== Pyrococcus furiosus thrB Homoserine kinase ==

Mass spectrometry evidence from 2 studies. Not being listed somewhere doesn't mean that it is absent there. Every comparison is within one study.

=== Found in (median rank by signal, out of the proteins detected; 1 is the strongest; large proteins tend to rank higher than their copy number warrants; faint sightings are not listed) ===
  cultured cells — rank 380 of 720 (1 study)

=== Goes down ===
  Pyrococcus furiosus DSM 3638 cells | severe heat shock (1 h) vs control | 2.9x (n=2)
  Pyrococcus furiosus DSM 3638 cells | severe heat shock (2 h) vs control | 3.2x (n=2)
  Pyrococcus furiosus DSM 3638 cells | severe heat shock (3 h) vs control | 10x (n=2)